Gstm2 (Glutathione S-transferase), Cavia porcellus

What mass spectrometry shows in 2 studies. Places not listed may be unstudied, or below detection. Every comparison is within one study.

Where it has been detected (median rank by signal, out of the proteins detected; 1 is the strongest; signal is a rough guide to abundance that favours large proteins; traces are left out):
- choroid [no. 75 of 6700 (1 study)]
- cochlea [no. 40 of 1300 (1 study)]
- retina [no. 180 of 6600 (1 study)]
- sclera [no. 230 of 6100 (1 study)]